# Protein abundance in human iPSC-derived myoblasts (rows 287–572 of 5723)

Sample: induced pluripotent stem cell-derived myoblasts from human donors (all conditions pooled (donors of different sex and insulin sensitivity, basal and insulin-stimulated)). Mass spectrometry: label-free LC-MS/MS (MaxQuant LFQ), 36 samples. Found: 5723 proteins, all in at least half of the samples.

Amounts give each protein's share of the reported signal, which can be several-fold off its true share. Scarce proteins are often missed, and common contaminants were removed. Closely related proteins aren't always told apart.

RBBP4 [Q09028]: 640 ppm; VAT1 [Q99536]: 640 ppm; ST13/ST13P5 [P50502]: 640 ppm; IGF2R [P11717]: 630 ppm; SLC3A2 [P08195]: 630 ppm; PPP1CA [P62136]: 630 ppm; PSME1 [Q06323]: 630 ppm; HMGN3 [Q15651]: 620 ppm, seen in 31 of 36; PA2G4 [Q9UQ80]: 620 ppm; GSTO1 [P78417]: 620 ppm; SHMT2 [P34897]: 620 ppm; PSMD11 [O00231]: 620 ppm; CKB [P12277]: 620 ppm; CAPZB [P47756]: 610 ppm; COTL1 [Q14019]: 610 ppm; NUTF2 [P61970]: 610 ppm; CYB5R3 [P00387]: 600 ppm.
KHDRBS1 [Q07666]: 600 ppm; DBI [P07108]: 600 ppm; RPL23A [P62750]: 590 ppm; YARS1 [P54577]: 590 ppm; PHB2 [Q99623]: 590 ppm; RPS23 [P62266]: 590 ppm; ANP32A [P39687]: 590 ppm; YWHAB [P31946]: 580 ppm; RANBP1 [P43487]: 580 ppm; NAP1L1 [P55209]: 580 ppm; DSTN [P60981]: 580 ppm; RPS17 [P08708]: 580 ppm; CS [O75390]: 580 ppm; HMGB2 [P26583]: 580 ppm; KIF5B [P33176]: 570 ppm; SARS1 [P49591]: 570 ppm; MACROH2A1 [O75367]: 570 ppm.
IARS1 [P41252]: 570 ppm; UBE2N [P61088]: 570 ppm; GNB1 [P62873]: 570 ppm; CAPNS1 [P04632]: 560 ppm; TUBB3 [Q13509]: 560 ppm; ESD [P10768]: 560 ppm; ETFA [P13804]: 560 ppm; AP2B1 [P63010]: 560 ppm; EFTUD2 [Q15029]: 560 ppm; ACAT2 [Q9BWD1]: 550 ppm; H3-7 [Q5TEC6]: 550 ppm; CAPZA2 [P47755]: 550 ppm; CSRP1 [P21291]: 550 ppm, seen in 35 of 36; CTNNA1 [P35221]: 550 ppm; PSMD1 [Q99460]: 540 ppm; CNN3 [Q15417]: 540 ppm; CTSB [P07858]: 540 ppm.
PLIN3 [O60664]: 540 ppm; NUMA1 [Q14980]: 540 ppm; ILF2 [Q12905]: 540 ppm; IGF2BP3 [O00425]: 540 ppm; PSMD13 [Q9UNM6]: 540 ppm; WARS1 [P23381]: 530 ppm; RRBP1 [Q9P2E9]: 530 ppm; PSMA1 [P25786]: 530 ppm; RBMX [P38159]: 530 ppm; PSMC4 [P43686]: 530 ppm; GSR [P00390]: 530 ppm; SEPTIN11 [Q9NVA2]: 520 ppm; TPR [P12270]: 520 ppm; FERMT2 [Q96AC1]: 520 ppm; KARS1 [Q15046]: 520 ppm; MAPRE1 [Q15691]: 520 ppm; SEC31A [O94979]: 520 ppm.
RAB11B [Q15907]: 520 ppm; CORO1C [Q9ULV4]: 520 ppm; PSMD7 [P51665]: 510 ppm; MARCKS [P29966]: 510 ppm; OLA1 [Q9NTK5]: 510 ppm; COL1A1 [P02452]: 510 ppm; CAD [P27708]: 510 ppm; THRAP3 [Q9Y2W1]: 510 ppm; SOD2 [P04179]: 510 ppm; GOT2 [P00505]: 510 ppm; CDC42 [P60953]: 510 ppm; GNAI2 [P04899]: 510 ppm; RARS1 [P54136]: 510 ppm; ADH5 [P11766]: 510 ppm; PRDX4 [Q13162]: 510 ppm; RPL18A [Q02543]: 510 ppm; FH [P07954]: 500 ppm.
RHOA [P61586]: 500 ppm; TXNDC5 [Q8NBS9]: 500 ppm; G3BP2 [Q9UN86]: 500 ppm; RPS25 [P62851]: 500 ppm; RPL13 [P26373]: 500 ppm; EIF3C/EIF3CL [Q99613]: 500 ppm; ISYNA1 [Q9NPH2]: 500 ppm; PSMB1 [P20618]: 500 ppm; RPL19 [P84098]: 490 ppm; CAPZA1 [P52907]: 490 ppm; PSAT1 [Q9Y617]: 490 ppm; TXNRD1 [Q16881]: 490 ppm; FUBP1 [Q96AE4]: 490 ppm; HNRNPF [P52597]: 480 ppm; PALLD [Q8WX93]: 480 ppm; SF3B1 [O75533]: 480 ppm; CNN2 [Q99439]: 480 ppm.
UBE2L3 [P68036]: 480 ppm; IRF2BP2 [Q7Z5L9]: 480 ppm; VDAC2 [P45880]: 480 ppm; EHD1 [Q9H4M9]: 470 ppm; CAPN2 [P17655]: 470 ppm; TARS1 [P26639]: 470 ppm; PPA1 [Q15181]: 470 ppm; GARS1 [P41250]: 470 ppm; PDLIM1 [O00151]: 470 ppm; KRT7 [P08729]: 460 ppm, seen in 35 of 36; FKBP3 [Q00688]: 460 ppm; RPS16 [P62249]: 460 ppm; RPL26 [P61254]: 460 ppm; SEPTIN7 [Q16181]: 450 ppm; PTGES3 [Q15185]: 450 ppm; NIBAN2 [Q96TA1]: 450 ppm; MARS1 [P56192]: 450 ppm.
PCNA [P12004]: 450 ppm; NAP1L4 [Q99733]: 440 ppm; TUBA1C [Q9BQE3]: 440 ppm; DARS1 [P14868]: 440 ppm; DPYSL5 [Q9BPU6]: 440 ppm; ARPC1B [O15143]: 440 ppm; NCKAP1 [Q9Y2A7]: 440 ppm; KTN1 [Q86UP2]: 440 ppm; RPS15A [P62244]: 440 ppm; ALYREF [Q86V81]: 440 ppm; SH3BGRL3 [Q9H299]: 440 ppm; PRDX5 [P30044]: 430 ppm; VARS1 [P26640]: 430 ppm; HDLBP [Q00341]: 430 ppm; CRABP2 [P29373]: 430 ppm; STRAP [Q9Y3F4]: 430 ppm; CTNND1 [O60716]: 430 ppm.
ARPC2 [O15144]: 430 ppm; G3BP1 [Q13283]: 430 ppm; UQCRC2 [P22695]: 430 ppm; H2AZ2/H2AZ1 [Q71UI9]: 420 ppm; UQCRC1 [P31930]: 420 ppm; NUDC [Q9Y266]: 420 ppm; COL1A2 [P08123]: 420 ppm; MAT2A [P31153]: 420 ppm; RPS6 [P62753]: 420 ppm; VPS35 [Q96QK1]: 420 ppm; PDCD6IP [Q8WUM4]: 420 ppm; RPS14 [P62263]: 420 ppm; PSMA7 [O14818]: 420 ppm; SF3B2 [Q13435]: 410 ppm; COX4I1 [P13073]: 410 ppm; GFPT1 [Q06210]: 410 ppm; HNRNPAB [Q99729]: 410 ppm.
CHD4 [Q14839]: 410 ppm; HUWE1 [Q7Z6Z7]: 410 ppm; EIF3B [P55884]: 410 ppm; RPL14 [P50914]: 410 ppm; YBX1 [P67809]: 410 ppm; GOT1 [P17174]: 410 ppm; ARF4 [P18085]: 410 ppm; RPS11 [P62280]: 410 ppm; PSAP [P07602]: 410 ppm; SRSF3 [P84103]: 410 ppm; TAGLN2 [P37802]: 410 ppm; RPS21 [P63220]: 410 ppm; COPB2 [P35606]: 400 ppm; SRSF1 [Q07955]: 400 ppm; LMNB2 [Q03252]: 400 ppm; RPL10 [P27635]: 400 ppm; SF3B3 [Q15393]: 400 ppm.
FBL [P22087]: 400 ppm; RPL31 [P62899]: 400 ppm; COPG1 [Q9Y678]: 400 ppm; RPS7 [P62081]: 400 ppm; DCTN1 [Q14203]: 400 ppm; VAPA [Q9P0L0]: 400 ppm; RPS26/RPS26P11 [P62854]: 400 ppm; GBE1 [Q04446]: 400 ppm; PSMA3 [P25788]: 400 ppm; ZYX [Q15942]: 390 ppm; FKBP4 [Q02790]: 390 ppm; PSMC5 [P62195]: 390 ppm; EEF1B2 [P24534]: 390 ppm; IPO7 [O95373]: 390 ppm; PFAS [O15067]: 390 ppm; RPL27 [P61353]: 390 ppm; PFKM [P08237]: 390 ppm.
CNDP2 [Q96KP4]: 390 ppm; EIF2S3/EIF2S3B [P41091]: 390 ppm; LAP3 [P28838]: 390 ppm; SLC25A24 [Q6NUK1]: 390 ppm; PSMD6 [Q15008]: 390 ppm; ALDH7A1 [P49419]: 390 ppm; RPS15 [P62841]: 380 ppm; EIF3I [Q13347]: 380 ppm; GLUD1/GLUD2 [P00367]: 380 ppm; NT5E [P21589]: 380 ppm; RPN2 [P04844]: 380 ppm; CACYBP [Q9HB71]: 380 ppm; HK1 [P19367]: 380 ppm; ALDH18A1 [P54886]: 380 ppm; OGDH [Q02218]: 380 ppm; RTCB [Q9Y3I0]: 380 ppm; PYGB [P11216]: 380 ppm.
RNH1 [P13489]: 380 ppm; ATP2A2 [P16615]: 380 ppm; DDB1 [Q16531]: 380 ppm; FTH1 [P02794]: 380 ppm; ARF1/ARF3 [P84077]: 370 ppm; PAICS [P22234]: 370 ppm; LMAN1 [P49257]: 370 ppm; PSMA6 [P60900]: 370 ppm; NME1 [P15531]: 370 ppm; BIN1 [O00499]: 370 ppm; CTPS1 [P17812]: 370 ppm; MTPN [P58546]: 370 ppm; PFN2 [P35080]: 370 ppm; QARS1 [P47897]: 360 ppm; RAD23B [P54727]: 360 ppm; USP5 [P45974]: 360 ppm; U2AF2 [P26368]: 360 ppm.
RPL21 [P46778]: 360 ppm; RANBP2 [P49792]: 360 ppm; SRP9 [P49458]: 360 ppm; DDX1 [Q92499]: 360 ppm; BSG [P35613]: 360 ppm; HDGF [P51858]: 350 ppm; FKBP1A [P62942]: 350 ppm; TXNDC17 [Q9BRA2]: 350 ppm; RDX [P35241]: 350 ppm; PDLIM7 [Q9NR12]: 350 ppm; PSMC6 [P62333]: 350 ppm; GART [P22102]: 350 ppm; USP14 [P54578]: 350 ppm; EIF3F [O00303]: 350 ppm; RPL27A [P46776]: 350 ppm; PDLIM5 [Q96HC4]: 340 ppm; ARCN1 [P48444]: 340 ppm.
PSMC3 [P17980]: 340 ppm; DPYSL3 [Q14195]: 340 ppm; SCRN1 [Q12765]: 340 ppm; PSMD3 [O43242]: 340 ppm; RUVBL1 [Q9Y265]: 340 ppm; GSPT1 [P15170]: 340 ppm; EEA1 [Q15075]: 340 ppm; PSMB5 [P28074]: 340 ppm; MYL1 [P05976]: 340 ppm; RPS8 [P62241]: 340 ppm; FTL [P02792]: 330 ppm; DNAJA1 [P31689]: 330 ppm; LPP [Q93052]: 330 ppm; MME [P08473]: 330 ppm; PSMC1 [P62191]: 330 ppm; RPS27 [P42677]: 330 ppm; ELOC [Q15369]: 330 ppm.
TRAP1 [Q12931]: 330 ppm; EIF5B [O60841]: 330 ppm; ANXA3 [P12429]: 330 ppm; TNPO1 [Q92973]: 330 ppm; ACTR1A [P61163]: 330 ppm; HNRNPH3 [P31942]: 330 ppm; MCM3 [P25205]: 330 ppm; CD44 [P16070]: 320 ppm; RUVBL2 [Q9Y230]: 320 ppm; LMAN2 [Q12907]: 320 ppm; SF3A3 [Q12874]: 320 ppm; SNRPD3 [P62318]: 320 ppm; ATP5PB [P24539]: 320 ppm; ERP44 [Q9BS26]: 320 ppm; LARS1 [Q9P2J5]: 320 ppm; PLOD1 [Q02809]: 320 ppm; DHX15 [O43143]: 320 ppm.
PPME1 [Q9Y570]: 320 ppm; DDOST [P39656]: 320 ppm; PAFAH1B3 [Q15102]: 320 ppm; PSMC2 [P35998]: 320 ppm; PCBP2 [Q15366]: 320 ppm; NUDT21 [O43809]: 320 ppm; ACTBL2 [Q562R1]: 320 ppm, seen in 35 of 36; RPL32 [P62910]: 310 ppm; SUMO2 [P61956]: 310 ppm; ATP6V1A [P38606]: 310 ppm; TOP1 [P11387]: 310 ppm; UBR4 [Q5T4S7]: 310 ppm; LRRC59 [Q96AG4]: 310 ppm; FDPS [P14324]: 310 ppm.